Plasmodium falciparum Tubulin gamma chain (PF3D7_0803700)

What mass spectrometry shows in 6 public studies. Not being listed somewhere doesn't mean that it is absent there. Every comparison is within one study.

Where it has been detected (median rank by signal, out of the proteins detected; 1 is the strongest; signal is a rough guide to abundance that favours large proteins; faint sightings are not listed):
- cultured cells (Plasmodium falciparum with Homo sapiens); no. 290 of 2500 (1 study)
- cultured cells; no. 520 of 3800 (2 studies, 380 to 660)
- gametocytes; no. 800 of 4300 (1 study)
- asexual blood stage (Plasmodium falciparum with Homo sapiens); no. 1200 of 5900 (1 study)
- stage V gametocytes; no. 1100 of 2300 (1 study)

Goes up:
- Plasmodium falciparum parasites in cultured human red blood cells, whole cell lysate | GID2 knockout vs wild type | 1.6-fold (n=5)

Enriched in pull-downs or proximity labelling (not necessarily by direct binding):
- GFP-trap pull-downs from nuclear extract of mixed-stage asexual Plasmodium falciparum 3D7 parasites | PF3D7_0306100-GFP pull-down vs control beads | 2.7-fold (n=4)